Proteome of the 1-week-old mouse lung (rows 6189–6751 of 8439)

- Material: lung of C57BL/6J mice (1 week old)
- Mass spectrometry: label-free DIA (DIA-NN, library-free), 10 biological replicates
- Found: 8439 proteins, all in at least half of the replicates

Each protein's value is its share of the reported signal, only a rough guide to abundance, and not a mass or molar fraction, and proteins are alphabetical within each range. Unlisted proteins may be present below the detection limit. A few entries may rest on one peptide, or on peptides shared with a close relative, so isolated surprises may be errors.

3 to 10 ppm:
- Aasdhppt – L-aminoadipate-semialdehyde dehydrogenase-phosphopantetheinyl transferase
- Abca9 – ATP-binding cassette sub-family A member 9
- Abcb11 – Bile salt export pump
- Abcd2 – ATP-binding cassette sub-family D member 2
- Abcg1 – ATP-binding cassette sub-family G member 1
- Abi3 – ABI gene family member 3
- Acbd6 – Acyl-CoA-binding domain-containing protein 6
- Adamts17 – A disintegrin-like and metallopeptidase (reprolysin type) with thrombospondin type 1 motif, 17
- Adgrg6 – Adhesion G-protein coupled receptor G6
- Aff4 – AF4/FMR2 family member 4
- Afg1l – AFG1-like ATPase
- Agap1 – Arf-GAP with GTPase, ANK repeat and PH domain-containing protein 1
- Akap8l – A-kinase anchor protein 8-like
- Alg3 – Dol-P-Man:Man(5)GlcNAc(2)-PP-Dol alpha-1,3-mannosyltransferase
- Alox5 – Polyunsaturated fatty acid 5-lipoxygenase
- Amz2 – Archaemetzincin-2
- Angpt2 – Angiopoietin-2
- Ankrd49 – Ankyrin repeat domain-containing protein 49
- Anln – Anillin
- Ap4m1 – AP-4 complex subunit mu-1
- Apba1 – Amyloid-beta A4 precursor protein-binding family A member 1
- Apba3 – Amyloid-beta A4 precursor protein-binding family A member 3
- Apbb1 – Amyloid beta precursor protein binding family B member 1
- Apc – Adenomatous polyposis coli protein
- Apcs – Serum amyloid P-component
- Arhgap10 – Rho GTPase-activating protein 10
- Arhgap9 – ArhGAP9
- Arid4a – AT-rich interactive domain-containing protein 4A
- Arl13b – ADP-ribosylation factor-like protein 13B
- Armt1 – Damage-control phosphatase ARMT1
- Art4 – Ecto-ADP-ribosyltransferase 4
- Asah2 – Neutral ceramidase
- Asf1b – Histone chaperone ASF1B
- Atf7 – Cyclic AMP-dependent transcription factor ATF-7
- Atg2b – Autophagy-related protein 2 homolog B
- Atraid – All-trans retinoic acid-induced differentiation factor
- Atxn3 – Ataxin-3
- B3gat3 – Galactosylgalactosylxylosylprotein 3-beta-glucuronosyltransferase 3
- Bach1 – Transcription regulator protein BACH1
- Bcap29 – B-cell receptor-associated protein 29
- Bcr – Breakpoint cluster region protein
- Bltp3b – Bridge-like lipid transfer protein family member 3B
- Bms1 – BMS1 homolog, ribosome assembly protein (Yeast)
- Brap – BRCA1-associated protein
- Brd1 – Bromodomain-containing protein 1
- Brd7 – Bromodomain-containing protein 7
- Brd8 – Bromodomain-containing protein 8
- Bud13 – BUD13 homolog
- Bud23 – 18S rRNA (guanine-N(7))-methyltransferase
- C1galt1 – Glycoprotein-N-acetylgalactosamine 3-beta-galactosyltransferase 1
- C2cd5 – C2 domain-containing protein 5
- C5ar1 – C5a anaphylatoxin chemotactic receptor 1
- C7 – Complement component C7
- Ca14 – Carbonic anhydrase 14
- Caap1 – Caspase activity and apoptosis inhibitor 1
- Cactin – Splicing factor Cactin
- Camsap3 – Calmodulin-regulated spectrin-associated protein 3
- Casp1 – Caspase-1
- Casp9 – Caspase-9
- Casz1 – Zinc finger protein castor homolog 1
- Cbx6 – Chromobox protein homolog 6
- Ccdc127 – Coiled-coil domain-containing protein 127
- Ccdc134 – Coiled-coil domain-containing protein 134
- Ccdc137 – Coiled-coil domain-containing protein 137
- Ccdc167 – Coiled-coil domain-containing protein 167
- Ccdc18 – Coiled-coil domain-containing protein 18
- Ccdc51 – Mitochondrial potassium channel
- Ccdc88b – Coiled-coil domain-containing protein 88B
- Ccdc91 – Coiled-coil domain-containing protein 91
- Cdcp1 – CUB domain-containing protein 1
- Cdk13 – Cyclin-dependent kinase 13
- Cdk19 – Cyclin-dependent kinase 19
- Cdkal1 – Threonylcarbamoyladenosine tRNA methylthiotransferase
- Cds1 – Phosphatidate cytidylyltransferase 1
- Celf3 – CUGBP Elav-like family member 3
- Celsr1 – Cadherin EGF LAG seven-pass G-type receptor 1
- Cenpe – Centromere-associated protein E
- Cep41 – Centrosomal protein of 41 kDa
- Cep55 – Centrosomal protein of 55 kDa
- Cetn1 – Centrin-1
- Cfap184 – Cilia- and flagella-associated protein 184
- Cfap418 – Cilia- and flagella-associated protein 418
- Cfp – Properdin
- Chaf1b – Chromatin assembly factor 1 subunit B
- Chchd1 – Small ribosomal subunit protein mS37
- Chchd5 – Coiled-coil-helix-coiled-coil-helix domain-containing protein 5
- Chl1 – Neural cell adhesion molecule L1-like protein
- Chn1 – N-chimaerin
- Chst3 – Carbohydrate sulfotransferase 3
- Chuk – Inhibitor of nuclear factor kappa-B kinase subunit alpha
- Ciao3 – Cytosolic iron-sulfur assembly component 3
- Cip2a – Protein CIP2A
- Cir1 – Corepressor interacting with RBPJ 1
- Cks1b – Cyclin-dependent kinases regulatory subunit 1
- Clec11a – C-type lectin domain family 11 member A
- Clec6a – C-type lectin domain family 6 member A
- Clpb – Mitochondrial disaggregase
- Cmc1 – COX assembly mitochondrial protein homolog
- Cnot8 – CCR4-NOT transcription complex subunit 8
- Cnst – Consortin
- Coil – Coilin
- Col6a6 – Collagen alpha-6(VI) chain
- Coq3 – Ubiquinone biosynthesis O-methyltransferase, mitochondrial
- Coq4 – Ubiquinone biosynthesis protein COQ4 homolog, mitochondrial
- Coq5 – 2-methoxy-6-polyprenyl-1,4-benzoquinol methylase, mitochondrial
- Cox15 – Heme A synthase COX15
- Cpeb4 – Cytoplasmic polyadenylation element-binding protein 4
- Crtc2 – CREB-regulated transcription coactivator 2
- Cst6 – Cystatin E/M
- Ctnnal1 – Alpha-catulin
- Ctnnd2 – Catenin delta-2
- Ctso – Cathepsin O
- Cxcr4 – C-X-C chemokine receptor type 4
- Cyb5r4 – Cytochrome b5 reductase 4
- Cyp2j6 – Cytochrome P450 2J6
- Cyp4v2 – Cytochrome P450 4V2
- Dapk1 – Death-associated protein kinase 1
- Dars2 – Aspartate--tRNA ligase, mitochondrial
- Dchs1 – Protocadherin-16
- Dck – Deoxycytidine kinase
- Dcun1d2 – DCN1-like protein 2
- Ddhd2 – Triacylglycerol hydrolase DDHD2
- Ddi1 – Protein DDI1 homolog 1
- Dennd1b – DENN domain-containing protein 1B
- Dennd2a – DENN domain-containing protein 2A
- Deptor – DEP domain-containing mTOR-interacting protein
- Desi1 – Desumoylating isopeptidase 1
- Dhx8 – ATP-dependent RNA helicase DHX8
- Dicer1 – Endoribonuclease Dicer
- Dlg3 – Disks large homolog 3
- Dlk1 – Protein delta homolog 1
- Dmwd – Dystrophia myotonica WD repeat-containing protein
- Dnajb14 – DnaJ homolog subfamily B member 14
- Dnajc16 – DnaJ homolog subfamily C member 16
- Dnase2 – Deoxyribonuclease-2-alpha
- Dnph1 – 5-hydroxymethyl-dUMP N-hydrolase
- Dock11 – Dedicator of cytokinesis protein 11
- Dohh – Deoxyhypusine hydroxylase
- Dpp10 – Inactive dipeptidyl peptidase 10
- Dpy19l3 – Protein C-mannosyl-transferase DPY19L3
- Dtx3 – Probable E3 ubiquitin-protein ligase DTX3
- Dync2i1 – Cytoplasmic dynein 2 intermediate chain 1
- Dync2i2 – Cytoplasmic dynein 2 intermediate chain 2
- Dyrk1a – Dual specificity tyrosine-phosphorylation-regulated kinase 1A
- Ears2 – Nondiscriminating glutamyl-tRNA synthetase EARS2, mitochondrial
- Eeig2 – EEIG family member 2
- Eif1ad – Probable RNA-binding protein EIF1AD
- Eif2s3y – Eukaryotic translation initiation factor 2 subunit 3, Y-linked
- Elmod2 – ELMO domain-containing protein 2
- Elp5 – Elongator complex protein 5
- Epn3 – Epsin-3
- Ercc4 – DNA repair endonuclease XPF
- Ercc6l – DNA excision repair protein ERCC-6-like
- Eri1 – 3'-5' exoribonuclease 1
- Ets1 – Protein C-ets-1
- F12 – Coagulation factor XII
- F13b – Coagulation factor XIII B chain
- Fam241b – Protein FAM241B
- Fam8a1 – Family with sequence similarity 8, member A1
- Fap – Prolyl endopeptidase FAP
- Fas – Tumor necrosis factor receptor superfamily member 6
- Fat4 – Protocadherin Fat 4
- Fbxo38 – F-box only protein 38
- Fbxo42 – F-box only protein 42
- Fbxo7 – F-box only protein 7
- Ferry3 – FERRY endosomal RAB5 effector complex subunit 3
- Fhip1b – FHF complex subunit HOOK-interacting protein 1B
- Fibp – Acidic fibroblast growth factor intracellular-binding protein
- Filip1 – Filamin-A-interacting protein 1
- Fkbp14 – Peptidyl-prolyl cis-trans isomerase FKBP14
- Foxp4 – Forkhead box protein P4
- Fry – Protein furry homolog
- Ftsj1 – tRNA (cytidine(32)/guanosine(34)-2'-O)-methyltransferase
- Fxyd3 – FXYD domain-containing ion transport regulator 3
- Fyb1 – FYN-binding protein 1
- Gab2 – GRB2-associated-binding protein 2
- Gabpb2 – GA-binding protein subunit beta-2
- Galnt16 – Polypeptide N-acetylgalactosaminyltransferase 16
- Galnt18 – Polypeptide N-acetylgalactosaminyltransferase 18
- Gan – Gigaxonin
- Gas6 – Growth arrest-specific protein 6
- Gata6 – Transcription factor GATA-6
- Gba2 – Non-lysosomal glucosylceramidase
- Gbp3 – Guanylate-binding protein 3
- Gdap1 – Ganglioside-induced differentiation-associated protein 1
- Gdpgp1 – GDP-D-glucose phosphorylase 1
- Ggh – Gamma-glutamyl hydrolase
- Gins4 – DNA replication complex GINS protein SLD5
- Glb1l2 – Beta-galactosidase-1-like protein 2
- Glp1r – Glucagon-like peptide 1 receptor
- Gna12 – Guanine nucleotide-binding protein subunit alpha-12
- Gnl2 – Nucleolar GTP-binding protein 2
- Gon7 – EKC/KEOPS complex subunit GON7
- Gp1ba – Platelet glycoprotein Ib alpha chain
- Gpatch1 – G patch domain-containing protein 1
- Gpn1 – GPN-loop GTPase 1
- Gpr158 – Metabotropic glycine receptor
- Gpr182 – G-protein coupled receptor 182
- Grap2 – GRB2-related adaptor protein 2
- Grin3a – Glutamate receptor ionotropic, NMDA 3A
- Grk5 – G protein-coupled receptor kinase 5
- Grm1 – Metabotropic glutamate receptor 1
- Gstm7 – Glutathione S-transferase Mu 7
- Gtf2h2 – General transcription factor IIH subunit 2
- H2-T23 – H-2 class I histocompatibility antigen, D-37 alpha chain
- Habp4 – Intracellular hyaluronan-binding protein 4
- Hace1 – E3 ubiquitin-protein ligase HACE1
- Hapln1 – Hyaluronan and proteoglycan link protein 1
- Haus6 – HAUS augmin-like complex, subunit 6
- Haus8 – HAUS augmin-like complex subunit 8
- Hdac10 – Polyamine deacetylase HDAC10
- Hdac4 – Histone deacetylase 4
- Hdac5 – Histone deacetylase 5
- Hdac8 – Histone deacetylase 8
- Heatr6 – HEAT repeat-containing protein 6
- Hebp2 – Heme-binding protein 2
- Helz2 – 3'-5' exoribonuclease HELZ2
- Hfe – Hereditary hemochromatosis protein homolog
- Hmga2 – High mobility group protein HMGI-C
- Hsd11b2 – 11-beta-hydroxysteroid dehydrogenase type 2
- Hspa1b – Heat shock 70 kDa protein 1B
- Icam5 – Intercellular adhesion molecule 5
- Idua – Alpha-L-iduronidase
- Ifit1 – Antiviral innate immune response effector IFIT1
- Ighm – Immunoglobulin heavy constant mu
- Igkv9-120 – Immunoglobulin kappa chain variable 9-120
- Igkv9-124 – Immunoglobulin kappa chain variable 9-124
- Igsf8 – Immunoglobulin superfamily member 8
- Imp3 – U3 small nucleolar ribonucleoprotein protein IMP3
- Inpp5f – Phosphatidylinositide phosphatase SAC2
- Inpp5k – Inositol polyphosphate 5-phosphatase K
- Irak4 – Interleukin-1 receptor-associated kinase 4
- Irf6 – Interferon regulatory factor 6
- Irs1 – Insulin receptor substrate 1
- Itgb4 – Integrin beta-4
- Itpr2 – Inositol 1,4,5-trisphosphate-gated calcium channel ITPR2
- Iyd – Iodotyrosine deiodinase 1
- Jak3 – Tyrosine-protein kinase JAK3
- Josd2 – Josephin-2
- Jtb – Protein JTB
- Kank1 – KN motif and ankyrin repeat domains 1
- Kat8 – Histone acetyltransferase KAT8
- Kbtbd2 – Kelch repeat and BTB domain-containing protein 2
- Kctd3 – BTB/POZ domain-containing protein KCTD3
- Kdm4a – Lysine-specific demethylase 4A
- Kdm5c – Lysine-specific demethylase 5C
- Khdc4 – KH homology domain-containing protein 4
- Khnyn – Protein KHNYN
- Kiaa0513 – Uncharacterized protein KIAA0513
- Kiaa2013 – Uncharacterized protein KIAA2013
- Kif11 – Kinesin-like protein KIF11
- Kif16b – Kinesin-like protein KIF16B
- Kif21a – Kinesin-like protein KIF21A
- Klb – Beta-klotho
- Klhdc4 – Kelch domain-containing protein 4
- Klhl42 – Kelch-like protein 42
- Klkb1 – Plasma kallikrein
- Krt23 – Keratin, type I cytoskeletal 23
- Krt26 – Keratin, type I cytoskeletal 26
- Ksr1 – Kinase suppressor of Ras 1
- Ldlr – Low-density lipoprotein receptor
- Limk2 – LIM domain kinase 2
- Lipt2 – Octanoyl-[acyl-carrier-protein]:protein N-octanoyltransferase LIPT2, mitochondrial
- Lpcat2 – Lysophosphatidylcholine acyltransferase 2
- Lpl – Lipoprotein lipase
- Lrch4 – Leucine-rich repeat and calponin homology domain-containing protein 4
- Lrg1 – Leucine-rich HEV glycoprotein
- Lrp4 – Low-density lipoprotein receptor-related protein 4
- Lrrc8d – Volume-regulated anion channel subunit LRRC8D
- Ltbp1 – Latent-transforming growth factor beta-binding protein 1
- Ly6c2 – Lymphocyte antigen 6C2
- Ly75 – Lymphocyte antigen 75
- Magi2 – Membrane-associated guanylate kinase, WW and PDZ domain-containing protein 2
- Magix – PDZ domain-containing protein MAGIX
- Man1a2 – Mannosyl-oligosaccharide 1,2-alpha-mannosidase IB
- Manbal – Protein MANBAL
- Map3k4 – Mitogen-activated protein kinase kinase kinase 4
- Map3k7 – Mitogen-activated protein kinase kinase kinase 7
- Map4k3 – Mitogen-activated protein kinase kinase kinase kinase 3
- Mark1 – Serine/threonine-protein kinase MARK1
- Matn2 – Matrilin-2
- Mau2 – MAU2 chromatid cohesion factor homolog
- Mcoln3 – Mucolipin-3
- Med18 – Mediator of RNA polymerase II transcription subunit 18
- Med20 – Mediator of RNA polymerase II transcription subunit 20
- Med4 – Mediator of RNA polymerase II transcription subunit 4
- Megf6 – Multiple epidermal growth factor-like domains protein 6
- Men1 – Menin
- Mepce – 7SK snRNA methylphosphate capping enzyme
- Mex3c – RNA-binding E3 ubiquitin-protein ligase MEX3C
- Mgat5 – Alpha-1,6-mannosylglycoprotein 6-beta-N-acetylglucosaminyltransferase A
- Mib1 – E3 ubiquitin-protein ligase MIB1
- Mid1ip1 – Mid1-interacting protein 1
- Mios – GATOR2 complex protein MIOS
- Mkln1 – Muskelin
- Mkrn1 – E3 ubiquitin-protein ligase makorin-1
- Mlkl – Mixed lineage kinase domain-like protein
- Mmaa – Methylmalonic aciduria type A homolog, mitochondrial
- Mmab – Corrinoid adenosyltransferase MMAB
- Mnat1 – CDK-activating kinase assembly factor MAT1
- Mocs1 – Molybdenum cofactor biosynthesis protein 1
- Mospd1 – Motile sperm domain-containing protein 1
- Mpg – DNA-3-methyladenine glycosylase
- Mpp7 – MAGUK p55 subfamily member 7
- Mras – Ras-related protein M-Ras
- Mrps17 – Small ribosomal subunit protein uS17m
- Mrps25 – Small ribosomal subunit protein mS25
- Mt1 – Metallothionein-1
- Mtmr10 – Myotubularin-related protein 10
- Mtpap – Poly(A) RNA polymerase, mitochondrial
- Mybphl – Myosin-binding protein H-like
- Myorg – Myogenesis-regulating glycosidase
- Naa12 – N-terminal amino-acid N(alpha)-acetyltransferase NatA
- Nab2 – NGFI-A-binding protein 2
- Nagpa – N-acetylglucosamine-1-phosphodiester alpha-N-acetylglucosaminidase
- Nbeal1 – Neurobeachin-like 1
- Ncapg2 – Condensin-2 complex subunit G2
- Nckap1l – Nck-associated protein 1-like
- Ncoa2 – Nuclear receptor coactivator 2
- Ndel1 – Nuclear distribution protein nudE-like 1
- Nfatc2ip – NFATC2-interacting protein
- Nle1 – Notchless protein homolog 1
- Nmd3 – 60S ribosomal export protein NMD3
- Nnmt – Nicotinamide N-methyltransferase
- Noc2l – Nucleolar complex protein 2 homolog
- Nol6 – Nucleolar protein 6
- Notch2 – Neurogenic locus notch homolog protein 2
- Nr2c1 – Nuclear receptor subfamily 2 group C member 1
- Nsmce1 – Non-structural maintenance of chromosomes element 1 homolog
- Nsun6 – tRNA (cytosine(72)-C(5))-methyltransferase NSUN6
- Nt5dc3 – 5'-nucleotidase domain-containing protein 3
- Ntaq1 – Protein N-terminal glutamine amidohydrolase
- Ormdl3 – ORM1-like protein 3
- Pabir1 – P2R1A-PPP2R2A-interacting phosphatase regulator 1
- Pan3 – PAN2-PAN3 deadenylation complex subunit Pan3
- Papln – Papilin
- Parl – Presenilin-associated rhomboid-like protein, mitochondrial
- Paxip1 – PAX-interacting protein 1
- Pcdh17 – Protocadherin 17
- Pcdh18 – Protocadherin 18
- Pdgfra – Platelet-derived growth factor receptor alpha
- Peg3 – Paternally-expressed gene 3 protein
- Pet100 – Protein PET100 homolog, mitochondrial
- Pex13 – Peroxisomal membrane protein PEX13
- Pex39 – Peroxisomal biogenesis factor 39
- Phaf1 – Phagosome assembly factor 1
- Phc3 – Polyhomeotic-like protein 3
- Phf10 – PHD finger protein 10
- Phf23 – PHD finger protein 23
- Phyh – Phytanoyl-CoA dioxygenase, peroxisomal
- Phyhd1 – Phytanoyl-CoA dioxygenase domain-containing protein 1
- Phykpl – 5-phosphohydroxy-L-lysine phospho-lyase
- Pias1 – E3 SUMO-protein ligase PIAS1
- Pias2 – E3 SUMO-protein ligase PIAS2
- Pigg – GPI ethanolamine phosphate transferase 2
- Pik3ap1 – Phosphoinositide 3-kinase adapter protein 1
- Plac8 – Placenta-specific gene 8 protein
- Plcl1 – Inactive phospholipase C-like protein 1
- Plxnb1 – Plexin-B1
- Plxnc1 – Plexin-C1
- Pnkd – Probable thioesterase PNKD
- Pold4 – DNA polymerase delta subunit 4
- Polr1d – DNA-directed RNA polymerases I and III subunit RPAC2
- Polr1e – DNA-directed RNA polymerase I subunit RPA49
- Polr1f – DNA-directed RNA polymerase I subunit RPA43
- Polr3c – DNA-directed RNA polymerase III subunit RPC3
- Polr3k – DNA-directed RNA polymerase III subunit RPC10
- Pop4 – Ribonuclease P protein subunit p29
- Ppfia3 – Liprin-alpha-3
- Ppfibp2 – Liprin-beta-2
- Prex1 – Phosphatidylinositol 3,4,5-trisphosphate-dependent Rac exchanger 1 protein
- Primpol – DNA-directed primase/polymerase protein
- Prkcz – Protein kinase C zeta type
- Prkdc – DNA-dependent protein kinase catalytic subunit
- Prmt9 – Protein arginine N-methyltransferase 9
- Prnp – Major prion protein
- Procr – Endothelial protein C receptor
- Prom1 – Prominin-1
- Pros1 – Vitamin K-dependent protein S
- Prr14 – Proline-rich protein 14
- Psd3 – PH and SEC7 domain-containing protein 3
- Psmg3 – Proteasome assembly chaperone 3
- Psmg4 – Proteasome assembly chaperone 4
- Pstpip2 – Proline-serine-threonine phosphatase-interacting protein 2
- Ptp4a2 – Protein tyrosine phosphatase type IVA 2
- Ptpn14 – Tyrosine-protein phosphatase non-receptor type 14
- Ptpn21 – Tyrosine-protein phosphatase non-receptor type 21
- Ptprb – Receptor-type tyrosine-protein phosphatase beta
- Ptpre – Receptor-type tyrosine-protein phosphatase epsilon
- Pyhin1 – Pyrin and HIN domain-containing protein 1
- Q5EBG8 – Uncharacterized protein C1orf50 homolog
- Q91Z58 – Uncharacterized protein C6orf132 homolog
- R3hdm2 – R3H domain-containing protein 2
- Rab38 – Ras-related protein Rab-38
- Rab3ip – Rab-3A-interacting protein
- Racgap1 – Rac GTPase-activating protein 1
- Radil – Ras-associating and dilute domain-containing protein
- Ralgapa1 – Ral GTPase-activating protein subunit alpha-1
- Ralgapa2 – Ral GTPase-activating protein subunit alpha-2
- Rapgef2 – Rap guanine nucleotide exchange factor 2
- Rassf5 – Ras association domain-containing protein 5
- Rb1cc1 – RB1-inducible coiled-coil protein 1
- Rbm15b – Putative RNA-binding protein 15B
- Rbm33 – RNA-binding protein 33
- Rbm38 – RNA-binding protein 38
- Rchy1 – RING finger and CHY zinc finger domain-containing protein 1
- Rcl1 – RNA 3'-terminal phosphate cyclase-like protein
- Rdh13 – Retinol dehydrogenase 13
- Rere – Arginine-glutamic acid dipeptide repeats protein
- Rft1 – Man(5)GlcNAc(2)-PP-dolichol translocation protein RFT1
- Rgp1 – RAB6A-GEF complex partner protein 2
- Rgs12 – Regulator of G-protein signaling 12
- Rhbdf2 – Inactive rhomboid protein 2
- Rhof – Rho-related GTP-binding protein RhoF
- Rhpn2 – Rhophilin-2
- Riox2 – Ribosomal oxygenase 2
- Rnf31 – E3 ubiquitin-protein ligase RNF31
- Rps19bp1 – Active regulator of SIRT1
- Rrm2b – Ribonucleoside-diphosphate reductase subunit M2 B
- Rrp15 – RRP15-like protein
- Rsph4a – Radial spoke head protein 4 homolog A
- Rtf2 – Replication termination factor 2
- Rufy3 – Protein RUFY3
- S1pr2 – Sphingosine 1-phosphate receptor 2
- Sars2 – Serine--tRNA ligase, mitochondrial
- Sash3 – SAM and SH3 domain-containing protein 3
- Sat2 – Thialysine N-epsilon-acetyltransferase
- Scube2 – Signal peptide, CUB and EGF-like domain-containing protein 2
- Sec14l1 – SEC14-like protein 1
- Sema3e – Semaphorin-3E
- Septin1 – Septin-1
- Serinc5 – Serine incorporator 5
- Serpina1a – Alpha-1-antitrypsin 1-1
- Setdb1 – Histone-lysine N-methyltransferase SETDB1
- Sft2d1 – Vesicle transport protein SFT2A
- She – SH2 domain-containing adapter protein E
- Sirt5 – NAD-dependent protein deacylase sirtuin-5, mitochondrial
- Skap2 – Src kinase-associated phosphoprotein 2
- Slc23a2 – Solute carrier family 23 member 2
- Slc30a9 – Proton-coupled zinc antiporter SLC30A9, mitochondrial
- Slc31a1 – High affinity copper uptake protein 1
- Slc38a5 – Sodium-coupled neutral amino acid transporter 5
- Slc39a11 – Zinc transporter ZIP11
- Slc39a4 – Zinc transporter ZIP4
- Slc41a3 – Solute carrier family 41 member 3
- Slc49a4 – Solute carrier family 49 member 4
- Slco3a1 – Solute carrier organic anion transporter family member 3A1
- Slu7 – Pre-mRNA-splicing factor SLU7
- Smarcad1 – SWI/SNF-related matrix-associated actin-dependent regulator of chromatin subfamily A containing DEAD/H box 1
- Smarcal1 – SWI/SNF-related matrix-associated actin-dependent regulator of chromatin subfamily A-like protein 1
- Smg5 – Nonsense-mediated mRNA decay factor SMG5
- Smg9 – Nonsense-mediated mRNA decay factor SMG9
- Smim12 – Small integral membrane protein 12
- Smim26 – Gene model 561, (NCBI)
- Smn1 – Survival motor neuron protein
- Snip1 – Smad nuclear-interacting protein 1
- Snx21 – Sorting nexin-21
- Sox13 – Transcription factor SOX-13
- Sox6 – Transcription factor SOX-6
- Sp2 – Transcription factor Sp2
- Spty2d1 – Protein SPT2 homolog
- Srgap1 – SLIT-ROBO Rho GTPase-activating protein 1
- Srpx – Sushi-repeat-containing protein SRPX
- Srr – Serine racemase
- Ss18 – Protein SSXT
- Sspn – Sarcospan
- St3gal4 – CMP-N-acetylneuraminate-beta-galactosamide-alpha-2,3-sialyltransferase 4
- St6galnac2 – Alpha-N-acetylgalactosaminide alpha-2,6-sialyltransferase 2
- Stat2 – Signal transducer and activator of transcription 2
- Stk11 – Serine/threonine-protein kinase STK11
- Supt7l – STAGA complex 65 subunit gamma
- Suz12 – Polycomb protein Suz12
- Syne3 – Nesprin-3
- Sytl4 – Synaptotagmin-like protein 4
- Taf5 – Transcription initiation factor TFIID subunit 5
- Tapbpl – Tapasin-related protein
- Tarbp1 – tRNA (guanosine(18)-2'-O)-methyltransferase TARBP1
- Tbxa2r – Thromboxane A2 receptor
- Tbxas1 – Thromboxane-A synthase
- Telo2 – Telomere length regulation protein TEL2 homolog
- Tesl1 – Testin
- Tfpi – Tissue factor pathway inhibitor
- Tgfbr2 – TGF-beta receptor type-2
- Tgfbr3 – Transforming growth factor beta receptor type 3
- Them6 – Protein THEM6
- Themis2 – Protein THEMIS2
- Timeless – Protein timeless homolog
- Timp2 – Metalloproteinase inhibitor 2
- Tjap1 – Tight junction-associated protein 1
- Tk1 – Thymidine kinase, cytosolic
- Tmem120a – Transmembrane protein 120A
- Tmem126b – Complex I assembly factor TMEM126B, mitochondrial
- Tmem147 – BOS complex subunit TMEM147
- Tmem209 – Transmembrane protein 209
- Tmem259 – Membralin
- Tmem41a – Transmembrane protein 41A
- Tmem87b – Transmembrane protein 87B
- Tmppe – Transmembrane protein with metallophosphoesterase domain
- Tnik – Traf2 and NCK-interacting protein kinase
- Tom1l1 – TOM1-like protein 1
- Tor4a – Torsin-4A
- Tp53rkb – EKC/KEOPS complex subunit Tp53rkb
- Tpbg – Trophoblast glycoprotein
- Tpst1 – Protein-tyrosine sulfotransferase 1
- Traf6 – TNF receptor-associated factor 6
- Traf7 – E3 ubiquitin-protein ligase TRAF7
- Trappc2 – Trafficking protein particle complex subunit 2
- Tril – TLR4 interactor with leucine rich repeats
- Trim24 – Transcription intermediary factor 1-alpha
- Trip4 – Activating signal cointegrator 1
- Trmt1 – tRNA (guanine(26)-N(2))-dimethyltransferase
- Trmt10c – tRNA methyltransferase 10 homolog C
- Trmt11 – tRNA (guanine(10)-N(2))-methyltransferase TRMT11
- Trmt1l – tRNA (guanine(27)-N(2))-dimethyltransferase
- Trpv2 – Transient receptor potential cation channel subfamily V member 2
- Tspan2 – Tetraspanin-2
- Ttc33 – Tetratricopeptide repeat protein 33
- Ttk – Dual specificity protein kinase TTK
- Tut1 – Speckle targeted PIP5K1A-regulated poly(A) polymerase
- Txlng – Gamma-taxilin
- Tyw5 – tRNA wybutosine-synthesizing protein 5
- Ubap1 – Ubiquitin-associated protein 1
- Ubash3b – Ubiquitin-associated and SH3 domain-containing protein B
- Ube2f – NEDD8-conjugating enzyme UBE2F
- Uck2 – Uridine-cytidine kinase 2
- Uggt2 – UDP-glucose glycoprotein glucosyltransferase 2
- Unc119 – Protein unc-119 homolog A
- Unc13d – Protein unc-13 homolog D
- Upf3b – UPF3 regulator of nonsense transcripts homolog B (yeast)
- Upk2 – Uroplakin-2
- Uri1 – Unconventional prefoldin RPB5 interactor
- Usp40 – Ubiquitin carboxyl-terminal hydrolase 40
- Utp23 – rRNA-processing protein UTP23 homolog
- Utp6 – U3 small nucleolar RNA-associated protein 6 homolog
- Vamp4 – Vesicle-associated membrane protein 4
- Vangl1 – Vang-like protein 1
- Vash1 – Tubulinyl-Tyr carboxypeptidase 1
- Vav2 – Guanine nucleotide exchange factor VAV2
- Vps39 – Vam6/Vps39-like protein
- Vps41 – Vacuolar protein sorting-associated protein 41 homolog
- Vsig2 – V-set and immunoglobulin domain-containing protein 2
- Wdr20 – WD repeat-containing protein 20
- Wdr41 – WD repeat-containing protein 41
- Wdr46 – WD repeat-containing protein 46
- Wdsub1 – WD repeat, SAM and U-box domain-containing protein 1
- Wwc1 – Protein KIBRA
- Xirp1 – Xin actin-binding repeat-containing protein 1
- Xpo6 – Exportin-6
- Yeats2 – YEATS domain-containing protein 2
- Yeats4 – YEATS domain-containing protein 4
- Yod1 – Ubiquitin thioesterase OTU1
- Zbtb7a – Zinc finger and BTB domain-containing protein 7A
- Zc3h7a – Zinc finger CCCH type-containing 7 A
- Zeb1 – Zinc finger E-box-binding homeobox 1
- Zfand1 – AN1-type zinc finger protein 1
- Zfp512b – Zinc finger protein 512B
- Zfp91 – E3 ubiquitin-protein ligase ZFP91
- Zhx2 – Zinc fingers and homeoboxes protein 2
- Znf330 – Zinc finger protein 330
- Znf428 – Zinc finger protein 428
- Znf592 – Zinc finger protein 592
- Zng1 – Zinc-regulated GTPase metalloprotein activator 1
- Zswim4 – Zinc finger SWIM domain-containing protein 4